**PP_2933 (Glutathione S-transferase family protein), Pseudomonas putida**

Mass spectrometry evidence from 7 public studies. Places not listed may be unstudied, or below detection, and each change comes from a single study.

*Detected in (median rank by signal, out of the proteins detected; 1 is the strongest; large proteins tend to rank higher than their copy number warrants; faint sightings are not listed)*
- cultured cells: #790 of 1800 (7 studies, 530 to 960)

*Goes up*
- engineered Pseudomonas putida KT2440 strain 2162 cells; gacA deletion vs parent strain: 1.7-fold (n=4)
- Pseudomonas putida KT2440 engineered strain 2595; 48 h vs 8 h in tubes: 1.8-fold (n=3)

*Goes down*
- genome-reduced Pseudomonas putida KT2440 SEM1.4 cells grown on acetate minimal medium; acetate-evolved clone vs parental strain, both grown in 100 mM acetate: 2.5-fold (n=4)